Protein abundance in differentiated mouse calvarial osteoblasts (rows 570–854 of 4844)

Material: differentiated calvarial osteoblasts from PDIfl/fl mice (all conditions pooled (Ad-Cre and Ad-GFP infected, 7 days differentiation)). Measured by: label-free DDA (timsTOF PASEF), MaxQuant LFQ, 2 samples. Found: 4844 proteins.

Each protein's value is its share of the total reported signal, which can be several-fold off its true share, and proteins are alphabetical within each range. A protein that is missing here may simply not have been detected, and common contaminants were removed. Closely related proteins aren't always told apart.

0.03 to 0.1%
Acot7 [Q91V12]
Adh5 [P28474]
Ahcy [P50247]
Anxa8 [O35640]
Ap2b1 [Q9DBG3]
Ap2m1 [P84091]
Arhgef40 [Q3UPH7]
Arl3 [Q9WUL7]
Atic [Q9CWJ9]
Atl3 [Q91YH5]
Atp2a2 [O55143]
Atp5pb [Q9CQQ7]
Capns1 [O88456]
Caprin1 [Q60865]
Carhsp1 [Q9CR86]
Cmpk1 [Q9DBP5]
Cnbp [P53996]
Col5a1 [O88207]
Colgalt1 [Q8K297]
Cops8 [Q8VBV7]
Coro1b [Q9WUM3]
Cthrc1 [Q9D1D6]
Ctps1 [P70698]
Cyb5b [Q9CQX2]
Dbn1 [Q9QXS6]
Dlat [Q8BMF4]
Dld [O08749]
Dnpep [Q9Z2W0]
Dpp7 [Q9ET22]
Dpysl3 [Q62188]
Dync1i2 [O88487]
Ehd1 [Q9WVK4]
Eif2s1 [Q6ZWX6]
Eif4h [Q9WUK2]
Elavl1 [P70372]
Eprs1 [Q8CGC7]
Erp29 [P57759]
Fdps [Q920E5]
Fhl2 [O70433]
Fhod1 [Q6P9Q4]
Fkbp3 [Q62446]
Glg1 [Q61543]
Gns [Q8BFR4]
Gstm2 [P15626]
Hadhb [Q99JY0]
Hprt1 [P00493]
Hsd17b10 [O08756]
Igfbp2 [P47877]
Immt [Q8CAQ8]
Khdrbs1 [Q60749]
Lamp1 [P11438]
Ldhb [P16125]
Lman2 [Q9DBH5]
Lrp1 [Q91ZX7]
Lrpap1 [P55302]
Lsm2 [O35900]
Lsm8 [Q6ZWM4]
Macroh2a1 [Q9QZQ8]
Metap2 [O08663]
Mrc2 [Q64449]
Myl9 [Q9CQ19]
Myo1c [Q9WTI7]
Naxe [Q8K4Z3]
Ndufab1 [Q9CR21]
Nes [Q6P5H2]
Nqo1 [Q64669]
Nup98 [Q6PFD9]
Nutf2 [P61971]
Paics [Q9DCL9]
Pck2 [Q8BH04]
Pcmt1 [P23506]
Pdha1 [P35486]
Pdlim7 [Q3TJD7]
Pfn2 [Q9JJV2]
Prdx3 [P20108]
Prep [Q9QUR6]
Psat1 [Q99K85]
Psma1 [Q9R1P4]
Psma2 [P49722]
Psma4 [Q9R1P0]
Psma7 [Q9Z2U0]
Psmb1 [O09061]
Psmb4 [P99026]
Psmb5 [O55234]
Psmb6 [Q60692]
Psmc1 [P62192]
Psmc4 [P54775]
Psmd12 [Q9D8W5]
Psmd14 [O35593]
Psmd7 [P26516]
Ptgr1 [Q91YR9]
Rab10 [P61027]
Rab14 [Q91V41]
Rab5c [P35278]
Ranbp1 [P34022]
Rangap1 [P46061]
Rap1b [Q99JI6]
Rbbp7 [Q60973]
Rbmxl1/Rbmx [Q91VM5]
Rer1 [Q9CQU3]
Rpl35a [O55142]
Rtn3 [Q9ES97]
RTRAF [Q9CQE8]
S100b [P50114]
Sars1 [P26638]
Sdhb [Q9CQA3]
Shmt2 [Q9CZN7]
Skp1 [Q9WTX5]
Slc25a1 [Q8JZU2]
Snx2 [Q9CWK8]
Snx6 [Q6P8X1]
Spr [Q64105]
Srm [Q64674]
Srsf6 [Q3TWW8]
Ssb [P32067]
Ssr3 [Q9DCF9]
St13 [Q99L47]
Suclg1 [Q9WUM5]
Syncrip [Q7TMK9]
Tardbp [Q921F2]
Tars1 [Q9D0R2]
Tax1bp3 [Q9DBG9]
Tm9sf3 [Q9ET30]
Tnpo3 [Q6P2B1]
Tomm22 [Q9CPQ3]
Tufm [Q8BFR5]
Ube2i [P63280]
Uqcrc2 [Q9DB77]
Uso1 [Q9Z1Z0]
Usp5 [P56399]
Vapb [Q9QY76]
Wwc2 [Q6NXJ0]
Zmpste24 [Q80W54]
Znf512 [Q69Z99]

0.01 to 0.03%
Aars1 [Q8BGQ7]
Acad9 [Q8JZN5]
Acadl [P51174]
Acp1 [Q9D358]
Akap12 [Q9WTQ5]
Aldh7a1 [Q9DBF1]
Alyref [O08583]
Ap2a1 [P17426]
Ap2s1 [P62743]
Arhgap1 [Q5FWK3]
Ass1 [P16460]
Atp6v1a [P50516]
Bgn [P28653]
Cacybp [Q9CXW3]
Camk2g [Q923T9]
Cavin2 [Q63918]
Cd44 [P15379]
Cdc37 [Q61081]
Cdipt [Q8VDP6]
Cnpy4 [Q8BQ47]
Col5a2 [Q3U962]
Copz2 [Q9JHH9]
Cotl1 [Q9CQI6]
Cox7a2 [P48771]
Cox7c [P17665]
Ctnna1 [P26231]
Ctnnb1 [Q02248]
Ctsl [P06797]
Cuta [Q9CQ89]
Dars1 [Q922B2]
Dbnl [Q62418]
Dclk1 [Q9JLM8]
Dync1li1 [Q8R1Q8]
Dync1li2 [Q6PDL0]
Eif1a [Q60872]
Eif2s2 [Q99L45]
Eif2s3x [Q9Z0N1]
Eif3a [P23116]
Eif3c [Q8R1B4]
Eif3f [Q9DCH4]
Eif3h [Q91WK2]
Eif3l [Q8QZY1]
Eif3m [Q99JX4]
Eif4b [Q8BGD9]
Eif6 [O55135]
Eny2 [Q9JIX0]
Ewsr1 [Q61545]
Fer [P70451]
Fermt2 [Q8CIB5]
Fis1 [Q9CQ92]
Ftl1 [P29391]
G3bp1 [P97855]
Gcsh [Q91WK5]
Gfpt1 [P47856]
Glipr2 [Q9CYL5]
Got1 [P05201]
Gstm5 [P48774]
H1-4 [P43274]
H2-D1/H2-L [P01899]
Hdac1 [O09106]
Hmga2 [P52927]
Hmgb1 [P63158]
Hnrnpdl [Q9Z130]
Hnrnpul2 [Q00PI9]
Hsd17b12 [O70503]
Idh3a [Q9D6R2]
Khsrp [Q3U0V1]
Kif5b [Q61768]
Lars1 [Q8BMJ2]
Lgals3 [P16110]
Lta4h [P24527]
Ly6a [P05533]
Mapk3 [Q63844]
Mat2b [Q99LB6]
Mbnl2 [Q8C181]
Mcfd2 [Q8K5B2]
Mocs3 [A2BDX3]
Mrto4 [Q9D0I8]
Mtatp8 [P03930]
Nans [Q99J77]
Napa [Q9DB05]
Ndufa13 [Q9ERS2]
Ndufb10 [Q9DCS9]
Ndufs8 [Q8K3J1]
Niban2 [Q8R1F1]
Npepps [Q11011]
Oxct1 [Q9D0K2]
P4ha1 [Q60715]
P4ha2 [Q60716]
Pafah1b1 [P63005]
Parva [Q9EPC1]
Pc [Q05920]
Pcna [P17918]
Pdia5 [Q921X9]
Pgls [Q9CQ60]
Pgrmc2 [Q80UU9]
Phldb2 [Q8K1N2]
Picalm [Q7M6Y3]
Pitpna [P53810]
Plbd2 [Q3TCN2]
Plin3 [Q9DBG5]
Ppt1 [O88531]
Praf2 [Q9JIG8]
Psma3 [O70435]
Psmc5 [P62196]
Psmd13 [Q9WVJ2]
Psmd3 [P14685]
Pus7 [Q91VU7]
Q9CYI0 (Protein Njmu-R1)
Rab18 [P35293]
Rdx [P26043]
Rpl39 [P62892]
Rtcb [Q99LF4]
Ruvbl2 [Q9WTM5]
S100a13 [P97352]
Sdha [Q8K2B3]
Sema4c [Q64151]
Septin5 [Q9Z2Q6]
Septin8 [Q8CHH9]
Septin9 [Q80UG5]
Serbp1 [Q9CY58]
Sf3b1 [Q99NB9]
Sfxn3 [Q91V61]
Sh3bp1 [P55194]
Snrpb/Snrpn [P27048]
Snrpb2 [Q9CQI7]
Snrpd2 [P62317]
Snrpg [P62309]
Snx5 [Q9D8U8]
Sos1 [Q62245]
Srsf1 [Q6PDM2]
Strap [Q9Z1Z2]
Stt3a [P46978]
Timp1 [P12032]
Tjap1 [Q9DCD5]
Tm9sf1 [Q9DBU0]
Tm9sf2 [P58021]
Tmx1 [Q8VBT0]
Tnpo1 [Q8BFY9]
Tpp2 [Q64514]
Tsn [Q62348]
Txnrd1 [Q9JMH6]
U2af2 [P26369]
Ubl4a [P21126]
Ugdh [O70475]
Ugp2 [Q91ZJ5]
Uqcrc1 [Q9CZ13]
Usp48 [Q3V0C5]
Vps29 [Q9QZ88]
Vps35 [Q9EQH3]
Yars1 [Q91WQ3]